## Metabolites of Gr1-positive myeloid cells from irradiated mouse brain gliomas

Mice carrying brain gliomas received 9 Gy of radiation, and tumor-associated myeloid cells were then isolated from the tumors by positive selection with magnetic beads against Gr1, a surface marker of neutrophils and monocytic myeloid cells. Polar metabolites were extracted from the purified cells and measured by hydrophilic interaction chromatography with high-resolution mass spectrometry in both ion polarities.

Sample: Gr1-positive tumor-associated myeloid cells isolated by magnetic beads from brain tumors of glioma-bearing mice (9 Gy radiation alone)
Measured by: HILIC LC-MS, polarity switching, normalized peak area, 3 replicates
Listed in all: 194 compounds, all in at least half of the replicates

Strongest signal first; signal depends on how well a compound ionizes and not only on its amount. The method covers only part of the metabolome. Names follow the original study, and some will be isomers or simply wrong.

1. Lactic acid
2. Choline
3. Citric acid or Isocitric acid
4. Taurine
5. Betaine
6. Proline
7. Leucine or Isoleucine
8. Phosphocholine
9. Lysine
10. Arginine
11. AMP or dGMP
12. Nicotinamide
13. Ornithine
14. Creatine
15. Methionine
16. Itaconic acid
17. Spermidine
18. Hypoxanthine
19. Phenylalanine
20. Valine
21. Alanine
22. Histidine
23. Tyrosine
24. GMP
25. Glutaconic acid
26. Malic acid
27. Glutathione disulfide
28. N-Acetylserine
29. Homoserine or Threonine
30. Carnitine
31. Spermine
32. N-Acetylalanine
33. Dehydroascorbic acid
34. Pyroglutamic acid
35. Aspartic acid
36. ADP or dGDP
37. N1-Acetylspermidine or N8-Acetylspermidine
38. CMP
39. Glutamic acid
40. 6-Methylnicotinamide
41. O-Acetylserine
42. Glycine
43. Acetylcholine
44. Pyruvic acid
45. Arabinono-1,4-lactone
46. Phosphocreatine
47. Pentose phosphate
48. IMP
49. UMP
50. 3-Hydroxybutyric acid or 4-Hydroxybutyric acid
51. Inosine
52. Tryptophan
53. S-Adenosylmethionine
54. 2-Phosphoglyceric acid or 3-Phosphoglyceric acid
55. Uric acid
56. Phosphoenolpyruvic acid
57. Putrescine
58. Glutamine
59. 5'-Methylthioadenosine
60. 2-Aminobutyric acid or 2-Aminoisobutyric acid
61. IDP
62. Acetoacetic acid or Succinic semialdehyde
63. Glyceric acid
64. Serine
65. NAD+
66. Aconitic acid
67. Cytidine
68. Uracil
69. Xanthine
70. GDP
71. Citraconic acid
72. Adenine
73. Glycerol 2-phosphate or Glycerol 3-phosphate
74. 2-Oxobutanoic acid
75. Methylmalonic acid
76. Guanidoacetic acid
77. N-Acetylaspartic acid
78. Galactonic acid or Gluconic acid
79. Asparagine
80. Thiamine
81. Hydroxyproline or 5-Aminolevulinic acid or N-Acetyl-beta-alanine
82. 6-Aminocaproic acid
83. CDP-choline
84. UDP-N-acetylgalactosamine or UDP-N-acetylglucosamine
85. NG-Monomethyl-L-arginine
86. Creatinine
87. Sarcosine
88. Fructose 6-phosphate or Glucose 1-phosphate or Glucose 6-phosphate
89. Citramalic acid
90. gamma-Butyrobetaine
91. Mevalonic acid
92. beta-Alanine
93. Adenylosuccinic acid
94. Hydroxy-1-pyrroline-5-carboxylic acid
95. Phosphoserine
96. Succinic acid
97. Galactose or Glucose
98. 1,3-Bisphosphoglyceric acid
99. Pantothenic acid
100. Cystathionine
101. UDP
102. 3-Hydroxyphenylacetic acid or 4-Hydroxyphenylacetic acid or Vanillin
103. Alanine methyl ester
104. Mesaconic acid
105. XMP
106. CDP
107. Cystine
108. Quinolinic acid
109. Glutathione
110. Cytosine
111. Picolinic acid
112. Fructose 1,6-bisphosphate or Fructose 2,6-bisphosphate
113. Sedoheptulose 7-phosphate
114. Guanosine
115. 2-Ketoisovaleric acid
116. NADP+
117. Gluconolactone
118. N-Acetylhexosamine
119. Nicotinic acid
120. Argininosuccinic acid
121. Cysteine
122. 1-Phenylethylamine
123. Methyl acetoacetate
124. Uridine
125. ATP or dGTP
126. N-Acetylglucosamine 1-phosphate or N-Acetylglucosamine 6-phosphate
127. GABA
128. Thymidine
129. UDP-glucose
130. Gulonolactone
131. Thymine
132. Fructose or Mannose
133. Allantoin
134. GDP-fucose
135. NMN
136. Glyceraldehyde 3-phosphate or Dihydroxyacetone phosphate
137. Hydroxyphenyllactic acid or Homovanillic acid
138. Hexitol
139. N-Acetylaspartylglutamic acid
140. dCMP
141. Urea
142. Histamine
143. 2-Hydroxybutyric acid
144. Kynurenine
145. 5-Methylcytosine
146. Fumaric acid
147. Adenosine
148. Guanidine
149. Isonicotinic acid
150. Guanine
151. Isobutyric acid
152. Ascorbic acid
153. 2-Hydroxyglutaric acid
154. Tyramine
155. Octopamine
156. GTP
157. Imidazoleacetic acid
158. Pseudouridine
159. Hexosamine phosphate
160. Xanthosine
161. dCDP
162. Glycylglycine
163. 3-Methylguanine or 7-Methylguanine
164. Fructose 1-phosphate
165. 2-Oxoglutaric acid
166. 2-Oxoadipic acid
167. Epinephrine
168. 3-Hydroxyanthranilic acid
169. Butyric acid
170. Pyridoxine
171. 3-Ureidopropionic acid
172. Deoxyinosine
173. UTP
174. CTP
175. N-Acetylglutamic acid
176. S-Sulfocysteine
177. Tryptamine
178. 6-Phosphogluconic acid
179. Deoxyuridine
180. Galactosamine or Glucosamine
181. Oxaloacetic acid
182. Agmatine
183. dCTP
184. cGMP
185. Carbamoyl phosphate
186. DOPAC
187. AICAR
188. N-Methyltryptamine
189. Norepinephrine
190. N-Acetyldopamine
191. 3,4-Dihydroxyphenylpropanoic acid
192. Succinyl-CoA
193. 5-Hydroxyindoleacetic acid
194. Kynurenic acid

Lactate, choline, citrate or isocitrate and taurine lead the list, and itaconic acid, which activated macrophages and other myeloid cells make through the enzyme IRG1, ranks among the stronger signals. Gr1 selection collects a mix of granulocytic and monocytic cells, so the profile reflects that mixed population rather than a single cell type.